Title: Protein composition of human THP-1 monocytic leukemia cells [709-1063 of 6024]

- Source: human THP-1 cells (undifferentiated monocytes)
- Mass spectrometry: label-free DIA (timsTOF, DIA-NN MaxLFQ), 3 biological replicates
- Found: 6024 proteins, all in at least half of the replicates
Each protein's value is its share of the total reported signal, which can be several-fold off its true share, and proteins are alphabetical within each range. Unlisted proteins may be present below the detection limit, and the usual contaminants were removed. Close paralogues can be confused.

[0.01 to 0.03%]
- ABCE1 – ATP-binding cassette sub-family E member 1
- ABCF1 – ATP-binding cassette sub-family F member 1
- ACAA2 – 3-ketoacyl-CoA thiolase, mitochondrial
- ACIN1 – Apoptotic chromatin condensation inducer in the nucleus
- ACO2 – Aconitate hydratase, mitochondrial
- ACOX1 – Peroxisomal acyl-coenzyme A oxidase 1
- ACSL3 – Fatty acid CoA ligase Acsl3
- ACSL4 – Long-chain-fatty-acid--CoA ligase 4
- ACTL6A – Actin-like protein 6A
- ADAR – Double-stranded RNA-specific adenosine deaminase
- ADK – Adenosine kinase
- AHSA1 – Activator of 90 kDa heat shock protein ATPase homolog 1
- AIP – AH receptor-interacting protein
- AK3 – GTP:AMP phosphotransferase AK3, mitochondrial
- AKR7A2 – Aflatoxin B1 aldehyde reductase member 2
- ANP32E – Acidic leucine-rich nuclear phosphoprotein 32 family member E
- ANXA1 – Annexin A1
- ANXA7 – Annexin A7
- AP1B1 – AP-1 complex subunit beta-1
- AP2B1 – AP-2 complex subunit beta
- AP2M1 – AP-2 complex subunit mu
- AP2S1 – AP-2 complex subunit sigma
- APEH – Acylamino-acid-releasing enzyme
- ARGLU1 – Arginine and glutamate-rich protein 1
- ARHGAP1 – Rho GTPase-activating protein 1
- ARHGEF1 – Rho guanine nucleotide exchange factor 1
- ARHGEF6 – Rho guanine nucleotide exchange factor 6
- ARID3A – AT-rich interactive domain-containing protein 3A
- ATP5MF – ATP synthase F(0) complex subunit f, mitochondrial
- ATP5PF – ATP synthase peripheral stalk subunit F6, mitochondrial
- ATP6V1A – V-type proton ATPase catalytic subunit A
- ATXN10 – Ataxin-10
- ATXN2L – Ataxin-2-like protein
- AZU1 – Azurocidin
- B2M – Beta-2-microglobulin
- BCLAF1 – Bcl-2-associated transcription factor 1
- BLVRA – Biliverdin reductase A
- BRI3BP – BRI3-binding protein
- BROX – BRO1 domain-containing protein BROX
- BTF3 – Transcription factor BTF3
- BTF3L4 – Transcription factor BTF3 homolog 4
- BZW2 – eIF5-mimic protein 1
- C3 – Complement C3
- CAPN1 – Calpain-1 catalytic subunit
- CCAR1 – Cell division cycle and apoptosis regulator protein 1
- CDC5L – Cell division cycle 5-like protein
- CDK1 – Cyclin-dependent kinase 1
- CDK6 – Cyclin-dependent kinase 6
- CDV3 – Protein CDV3 homolog
- CELF2 – CUGBP Elav-like family member 2
- CFAP20 – Cilia- and flagella-associated protein 20
- CHD4 – Chromodomain-helicase-DNA-binding protein 4
- CKAP4 – Cytoskeleton-associated protein 4
- CLIC4 – Chloride intracellular channel protein 4
- CLINT1 – Clathrin interactor 1
- CLPX – ATP-dependent clpX-like chaperone, mitochondrial
- CNDP2 – Cytosolic non-specific dipeptidase
- CNN2 – Calponin-2
- CNOT3 – CCR4-NOT transcription complex subunit 3
- CNPY3 – Protein canopy homolog 3
- COASY – Bifunctional coenzyme A synthase
- COPE – Coatomer subunit epsilon
- COPG1 – Coatomer subunit gamma-1
- COX7C – Cytochrome c oxidase subunit 7C, mitochondrial
- CRTAP – Cartilage-associated protein
- CSNK2B – Casein kinase II subunit beta
- CSTF2 – Cleavage stimulation factor subunit 2
- CTSS – Cathepsin S
- CYB5B – Cytochrome b5 type B
- CYC1 – Cytochrome c1, heme protein, mitochondrial
- CYCS – Cytochrome c
- DBNL – Drebrin-like protein
- DDB1 – DNA damage-binding protein 1
- DDX1 – ATP-dependent RNA helicase DDX1
- DDX23 – Probable ATP-dependent RNA helicase DDX23
- DDX39A – ATP-dependent RNA helicase DDX39A
- DDX42 – ATP-dependent RNA helicase DDX42
- DDX46 – Probable ATP-dependent RNA helicase DDX46
- DDX6 – Probable ATP-dependent RNA helicase DDX6
- DECR1 – 2,4-dienoyl-CoA reductase [(3E)-enoyl-CoA-producing], mitochondrial
- DENND10 – DENN domain-containing protein 10
- DIABLO – Diablo IAP-binding mitochondrial protein
- DIS3 – Exosome complex exonuclease RRP44
- DKC1 – H/ACA ribonucleoprotein complex subunit DKC1
- DLAT – Dihydrolipoyllysine-residue acetyltransferase component of pyruvate dehydrogenase complex, mitochondrial
- DLST – Dihydrolipoyllysine-residue succinyltransferase component of 2-oxoglutarate dehydrogenase complex, mitochondrial
- DNAJB1 – DnaJ homolog subfamily B member 1
- DNM2 – Dynamin-2
- DPYSL2 – Dihydropyrimidinase-related protein 2
- DYNC1H1 – Cytoplasmic dynein 1 heavy chain 1
- ECHS1 – Enoyl-CoA hydratase, mitochondrial
- EDC4 – Enhancer of mRNA-decapping protein 4
- EDF1 – Endothelial differentiation-related factor 1
- EFHD2 – EF-hand domain-containing protein D2
- EIF3A – Eukaryotic translation initiation factor 3 subunit A
- EIF3D – Eukaryotic translation initiation factor 3 subunit D
- EIF3E – Eukaryotic translation initiation factor 3 subunit E
- EIF3H – Eukaryotic translation initiation factor 3 subunit H
- EIF3L – Eukaryotic translation initiation factor 3 subunit L
- EIF3M – Eukaryotic translation initiation factor 3 subunit M
- EIF4B – Eukaryotic translation initiation factor 4B
- EIF4E – Eukaryotic translation initiation factor 4E
- EIF5 – Eukaryotic translation initiation factor 5
- ELOC – Elongin-C
- ENSA – Alpha-endosulfine
- EPB41L2 – Band 4.1-like protein 2
- ERH – Enhancer of rudimentary homolog
- ESYT2 – Extended synaptotagmin-2
- ETF1 – Eukaryotic peptide chain release factor subunit 1
- ETFA – Electron transfer flavoprotein subunit alpha, mitochondrial
- ETFB – Electron transfer flavoprotein subunit beta
- FAF1 – FAS-associated factor 1
- FAH – Fumarylacetoacetase
- FCER1G – High affinity immunoglobulin epsilon receptor subunit gamma
- FKBP2 – Peptidyl-prolyl cis-trans isomerase FKBP2
- FKBP3 – Peptidyl-prolyl cis-trans isomerase FKBP3
- FKBP4 – Peptidyl-prolyl cis-trans isomerase FKBP4
- FUBP3 – Far upstream element-binding protein 3
- FXR1 – RNA-binding protein FXR1
- GAR1 – H/ACA ribonucleoprotein complex subunit 1
- GBE1 – 1,4-alpha-glucan-branching enzyme
- GCN1 – Stalled ribosome sensor GCN1
- GGCT – Gamma-glutamylcyclotransferase
- GLOD4 – Glyoxalase domain-containing protein 4
- GNB2 – Guanine nucleotide-binding protein G(I)/G(S)/G(T) subunit beta-2
- GNL3 – Guanine nucleotide-binding protein-like 3
- GOT2 – Aspartate aminotransferase, mitochondrial
- GPX1 – Glutathione peroxidase 1
- GRIPAP1 – GRIP1-associated protein 1
- GRK2 – Beta-adrenergic receptor kinase 1
- GSPT1 – Eukaryotic peptide chain release factor GTP-binding subunit ERF3A
- GSS – Glutathione synthetase
- GTF2I – General transcription factor II-I
- GTSF1 – Gametocyte-specific factor 1
- H1-0 – Histone H1.0
- HARS1 – Histidine--tRNA ligase, cytoplasmic
- HCFC1 – Host cell factor 1
- HCLS1 – Hematopoietic lineage cell-specific protein
- HEXA – Beta-hexosaminidase subunit alpha
- HEXB – Beta-hexosaminidase subunit beta
- HMGCS1 – Hydroxymethylglutaryl-CoA synthase, cytoplasmic
- HMGN1 – Non-histone chromosomal protein HMG-14
- HNRNPH2 – Heterogeneous nuclear ribonucleoprotein H2
- HPRT1 – Hypoxanthine-guanine phosphoribosyltransferase
- IDH3A – Isocitrate dehydrogenase [NAD] subunit alpha, mitochondrial
- IGF2BP1 – Insulin-like growth factor 2 mRNA-binding protein 1
- IGF2R – Cation-independent mannose-6-phosphate receptor
- IMMT – MICOS complex subunit MIC60
- IMPA1 – Inositol monophosphatase 1
- IPO4 – Importin-4
- IRF2BP2 – Interferon regulatory factor 2-binding protein 2
- ITGA5 – Integrin alpha-5
- ITGB1 – Integrin beta-1
- ITGB5 – Integrin beta-5
- KDM1A – Lysine-specific histone demethylase 1A
- KIF5B – Kinesin-1 heavy chain
- KPNA4 – Importin subunit alpha-3
- KYNU – Kynureninase
- LARS1 – Leucine--tRNA ligase, cytoplasmic
- LMNB2 – Lamin-B2
- LONP1 – Lon protease homolog, mitochondrial
- LRRC40 – Leucine-rich repeat-containing protein 40
- LRRC47 – Leucine-rich repeat-containing protein 47
- LTA4H – Leukotriene A-4 hydrolase
- LUC7L2 – Putative RNA-binding protein Luc7-like 2
- LYN – Tyrosine-protein kinase Lyn
- MAN2B1 – Lysosomal alpha-mannosidase
- MANF – Mesencephalic astrocyte-derived neurotrophic factor
- MAP4 – Microtubule-associated protein 4
- MAPK1 – Mitogen-activated protein kinase 1
- MAPK14 – Mitogen-activated protein kinase 14
- MATR3 – Matrin-3
- MCTS1 – Malignant T-cell-amplified sequence 1
- ME2 – NAD-dependent malic enzyme, mitochondrial
- MEF2D – Myocyte-specific enhancer factor 2D
- MT-ATP6 – ATP synthase F(0) complex subunit a
- NAA15 – N-alpha-acetyltransferase 15, NatA auxiliary subunit
- NANS – N-acetylneuraminate-9-phosphate synthase
- NAPA – Alpha-soluble NSF attachment protein
- NAT10 – RNA cytidine acetyltransferase
- NCLN – BOS complex subunit NCLN
- NDUFA2 – NADH dehydrogenase [ubiquinone] 1 alpha subcomplex subunit 2
- NDUFA4 – Cytochrome c oxidase subunit NDUFA4
- NDUFB4 – NADH dehydrogenase [ubiquinone] 1 beta subcomplex subunit 4
- NDUFV2 – NADH dehydrogenase [ubiquinone] flavoprotein 2, mitochondrial
- NEDD8 – Ubiquitin-like protein NEDD8
- NHP2 – H/ACA ribonucleoprotein complex subunit 2
- NIPSNAP2 – Protein NipSnap homolog 2
- NMT1 – Glycylpeptide N-tetradecanoyltransferase 1
- NOP56 – Nucleolar protein 56
- NOP58 – Nucleolar protein 58
- NPC2 – NPC intracellular cholesterol transporter 2
- NPEPPS – Puromycin-sensitive aminopeptidase
- NRAS – GTPase NRas
- NSDHL – Sterol-4-alpha-carboxylate 3-dehydrogenase, decarboxylating
- NSUN2 – RNA cytosine C(5)-methyltransferase NSUN2
- NUCB2 – Nucleobindin-2
- NUDT21 – Cleavage and polyadenylation specificity factor subunit 5
- NUDT5 – ADP-sugar pyrophosphatase
- NUP210 – Nuclear pore membrane glycoprotein 210
- OXCT1 – Succinyl-CoA:3-ketoacid coenzyme A transferase 1, mitochondrial
- PABPN1 – Polyadenylate-binding protein 2
- PAFAH1B3 – Platelet-activating factor acetylhydrolase IB subunit alpha1
- PCNP – PEST proteolytic signal-containing nuclear protein
- PDAP1 – 28 kDa heat- and acid-stable phosphoprotein
- PDCD4 – Programmed cell death protein 4
- PDCD5 – Programmed cell death protein 5
- PDCD6 – Programmed cell death protein 6
- PDCD6IP – Programmed cell death 6-interacting protein
- PDHA1 – Pyruvate dehydrogenase E1 component subunit alpha, somatic form, mitochondrial
- PDHB – Pyruvate dehydrogenase E1 component subunit beta, mitochondrial
- PDLIM2 – PDZ and LIM domain protein 2
- PFDN5 – Prefoldin subunit 5
- PFKL – ATP-dependent 6-phosphofructokinase, liver type
- PGAM5 – Serine/threonine-protein phosphatase PGAM5, mitochondrial
- PGP – Glycerol-3-phosphate phosphatase
- PGRMC2 – Membrane-associated progesterone receptor component 2
- PHF5A – PHD finger-like domain-containing protein 5A
- PLD4 – 5'-3' exonuclease PLD4
- PM20D2 – Xaa-Arg dipeptidase
- PMPCB – Mitochondrial-processing peptidase subunit beta
- PNN – Pinin
- PPCS – Phosphopantothenate--cysteine ligase
- PPIF – Peptidyl-prolyl cis-trans isomerase F, mitochondrial
- PPME1 – Protein phosphatase methylesterase 1
- PPP1CA – Serine/threonine-protein phosphatase PP1-alpha catalytic subunit
- PPP2CA – Serine/threonine-protein phosphatase 2A catalytic subunit alpha isoform
- PPP3CA – Protein phosphatase 3 catalytic subunit alpha
- PRMT5 – Protein arginine N-methyltransferase 5
- PRPF3 – U4/U6 small nuclear ribonucleoprotein Prp3
- PRPF40A – Pre-mRNA-processing factor 40 homolog A
- PRPF6 – Pre-mRNA-processing factor 6
- PRPF8 – Pre-mRNA-processing-splicing factor 8
- PSMB8 – Proteasome subunit beta type-8
- PSMB9 – Proteasome subunit beta type-9
- PSMC6 – 26S proteasome regulatory subunit 10B
- PSMD1 – 26S proteasome non-ATPase regulatory subunit 1
- PSMD13 – 26S proteasome non-ATPase regulatory subunit 13
- PSMD14 – 26S proteasome non-ATPase regulatory subunit 14
- PSMD2 – 26S proteasome non-ATPase regulatory subunit 2
- PSMD3 – 26S proteasome non-ATPase regulatory subunit 3
- PSMD6 – 26S proteasome non-ATPase regulatory subunit 6
- PSMD7 – 26S proteasome non-ATPase regulatory subunit 7
- PSME3 – Proteasome activator complex subunit 3
- PTPN6 – Tyrosine-protein phosphatase non-receptor type 6
- PTPRC – Receptor-type tyrosine-protein phosphatase C
- RAB21 – Ras-related protein Rab-21
- RAB5B – Ras-related protein Rab-5B
- RAB8A – Ras-related protein Rab-8A
- RAD23A – UV excision repair protein RAD23 homolog A
- RAD23B – UV excision repair protein RAD23 homolog B
- RALA – Ras-related protein Ral-A
- RBM14 – RNA-binding protein 14
- RBX1 – E3 ubiquitin-protein ligase RBX1
- RNASE2 – Non-secretory ribonuclease
- RNF40 – E3 ubiquitin-protein ligase BRE1B
- RNPEP – Aminopeptidase B
- RPA1 – Replication protein A 70 kDa DNA-binding subunit
- RPE – Ribulose-phosphate 3-epimerase
- RPL32 – Large ribosomal subunit protein eL32
- RPL38 – Large ribosomal subunit protein eL38
- RRP9 – U3 small nucleolar RNA-interacting protein 2
- RTCB – RNA-splicing ligase RtcB homolog
- RTRAF – RNA transcription, translation and transport factor protein
- S100P – Protein S100-P
- SAE1 – SUMO-activating enzyme subunit 1
- SCAMP3 – Secretory carrier-associated membrane protein 3
- SDHA – Succinate dehydrogenase [ubiquinone] flavoprotein subunit, mitochondrial
- SDHB – Succinate dehydrogenase [ubiquinone] iron-sulfur subunit, mitochondrial
- SEC11A – Signal peptidase complex catalytic subunit SEC11A
- SEC13 – Protein SEC13 homolog
- SEC23B – Protein transport protein Sec23B
- SEC31A – Protein transport protein Sec31A
- SEC61A1 – Protein transport protein Sec61 subunit alpha isoform 1
- SEC63 – Translocation protein SEC63 homolog
- SEPTIN11 – Septin-11
- SEPTIN7 – Septin-7
- SF1 – Splicing factor 1
- SF3A1 – Splicing factor 3A subunit 1
- SFXN1 – Sideroflexin-1
- SLC1A5 – Neutral amino acid transporter B(0)
- SLC25A1 – Tricarboxylate transport protein, mitochondrial
- SLC25A24 – Mitochondrial adenyl nucleotide antiporter SLC25A24
- SLC2A1 – Solute carrier family 2, facilitated glucose transporter member 1
- SLC3A2 – Amino acid transporter heavy chain SLC3A2
- SMAP2 – Stromal membrane-associated protein 2
- SMARCA5 – SWI/SNF-related matrix-associated actin-dependent regulator of chromatin subfamily A member 5
- SMARCC2 – SWI/SNF complex subunit SMARCC2
- SMC4 – Structural maintenance of chromosomes protein 4
- SNRNP200 – U5 small nuclear ribonucleoprotein 200 kDa helicase
- SNRPA1 – U2 small nuclear ribonucleoprotein A'
- SNRPB2 – U2 small nuclear ribonucleoprotein B''
- SNRPC – U1 small nuclear ribonucleoprotein C
- SNRPE – Small nuclear ribonucleoprotein E
- SNX2 – Sorting nexin-2
- SNX27 – Sorting nexin-27
- SNX5 – Sorting nexin-5
- SPCS3 – Signal peptidase complex subunit 3
- SQOR – Sulfide:quinone oxidoreductase, mitochondrial
- SRI – Sorcin
- SRP68 – Signal recognition particle subunit SRP68
- SRPRB – Signal recognition particle receptor subunit beta
- SRSF11 – Serine/arginine-rich splicing factor 11
- STAT1 – Signal transducer and activator of transcription 1-alpha/beta
- STOM – Stomatin
- STT3B – Dolichyl-diphosphooligosaccharide--protein glycosyltransferase subunit STT3B
- SUCLA2 – Succinate--CoA ligase [ADP-forming] subunit beta, mitochondrial
- SUGT1 – Protein SGT1 homolog
- SUPT16H – FACT complex subunit SPT16
- SYNGR2 – Synaptogyrin-2
- SYPL1 – Synaptophysin-like protein 1
- TAOK3 – Serine/threonine-protein kinase TAO3
- TARDBP – TAR DNA-binding protein 43
- TBCK – TBC domain-containing protein kinase-like protein
- TCEA1 – Transcription elongation factor A protein 1
- TCERG1 – Transcription elongation regulator 1
- TFAM – Transcription factor A, mitochondrial
- TFG – Protein TFG
- TFRC – Transferrin receptor protein 1
- TIMM13 – Mitochondrial import inner membrane translocase subunit Tim13
- TM9SF2 – Transmembrane 9 superfamily member 2
- TMCO1 – Calcium load-activated calcium channel
- TMED10 – Transmembrane emp24 domain-containing protein 10
- TMED4 – Transmembrane emp24 domain-containing protein 4
- TMEM167A – Protein kish-A
- TOP2B – DNA topoisomerase 2-beta
- TPP1 – Tripeptidyl-peptidase 1
- TRMT112 – Multifunctional methyltransferase subunit TRM112-like protein
- TSNAX – Translin-associated protein X
- TTC1 – Tetratricopeptide repeat protein 1
- TTLL12 – Tubulin--tyrosine ligase-like protein 12
- TUBG1 – Tubulin gamma-1 chain
- TXNDC17 – Thioredoxin domain-containing protein 17
- TXNDC5 – Thioredoxin domain-containing protein 5
- TXNL1 – Thioredoxin-like protein 1
- TXNRD1 – Thioredoxin reductase 1, cytoplasmic
- UBAP2L – Ubiquitin-associated protein 2-like
- UBE2K – Ubiquitin-conjugating enzyme E2 K
- UBE2M – NEDD8-conjugating enzyme Ubc12
- UBL4A – Ubiquitin-like protein 4A
- UBQLN1 – Ubiquilin-1
- UBXN1 – UBX domain-containing protein 1
- UGGT1 – UDP-glucose:glycoprotein glucosyltransferase 1
- UPF1 – Regulator of nonsense transcripts 1
- UQCRC1 – Cytochrome b-c1 complex subunit 1, mitochondrial
- UQCRFS1 – Cytochrome b-c1 complex subunit Rieske, mitochondrial
- VBP1 – Prefoldin subunit 3
- VDAC3 – Non-selective voltage-gated ion channel VDAC3
- VPS25 – Vacuolar protein-sorting-associated protein 25
- VPS4B – Vacuolar protein sorting-associated protein 4B
- WARS1 – Tryptophan--tRNA ligase, cytoplasmic
- WDR11 – WD repeat-containing protein 11
- WDR77 – Methylosome protein WDR77
- WIPF1 – WAS/WASL-interacting protein family member 1
- XPO1 – Exportin-1